== superkiller viralicidic activity 2-like 2 (S. cerevisiae) (SKIV2L2), Sus scrofa ==

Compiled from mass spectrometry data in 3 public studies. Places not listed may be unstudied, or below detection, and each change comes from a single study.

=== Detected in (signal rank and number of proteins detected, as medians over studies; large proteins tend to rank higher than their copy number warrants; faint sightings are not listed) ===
* granulosa cells: rank 370 of 4300 (1 study)
* peripheral blood mononuclear cells: rank 940 of 2800 (1 study)
* left atrium: rank 2600 of 5200 (1 study)
* right atrium: rank 2800 of 5200 (1 study)
* right ventricle: rank 2800 of 5000 (1 study)
* left ventricle: rank 3000 of 5000 (1 study)